**SSB1, Hsp70 chaperone Ssb, Candida albicans**

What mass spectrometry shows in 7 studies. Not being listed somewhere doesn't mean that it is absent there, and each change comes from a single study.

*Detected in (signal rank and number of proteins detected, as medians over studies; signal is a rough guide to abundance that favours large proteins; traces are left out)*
cultured cells: rank 13 of 3400 (4 studies, 9 to 18)
bone marrow-derived macrophages (Mus musculus with Candida albicans): rank 71 of 9300 (1 study)

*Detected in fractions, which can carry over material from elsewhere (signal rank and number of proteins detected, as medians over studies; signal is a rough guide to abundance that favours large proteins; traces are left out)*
cultured cells, mitochondria: rank 57 of 2000 (1 study)
biofilm, extracellular vesicles: rank 55 of 400 (1 study)